# BT_0815 DUF3332 domain-containing protein, Bacteroides thetaiotaomicron

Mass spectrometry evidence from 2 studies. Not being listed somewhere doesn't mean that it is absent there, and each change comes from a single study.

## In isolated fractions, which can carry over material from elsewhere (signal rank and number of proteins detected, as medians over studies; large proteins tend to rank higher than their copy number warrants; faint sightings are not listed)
  cultured cells, membranes; no. 220 of 3200 (1 study)

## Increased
  egg-white protein vs glucose as sole carbon source, in Bacteroides thetaiotaomicron VPI-5482 cultures in minimal medium: quantified only in Egg white (n=3)
  mucin vs glucose as sole carbon source, in Bacteroides thetaiotaomicron VPI-5482 cultures in minimal medium: quantified only in Mucin (n=3)
  soy protein vs glucose as sole carbon source, in Bacteroides thetaiotaomicron VPI-5482 cultures in minimal medium: quantified only in Soy protein (n=3)
  yeast protein vs glucose as sole carbon source, in Bacteroides thetaiotaomicron VPI-5482 cultures in minimal medium: quantified only in Yeast protein (n=3)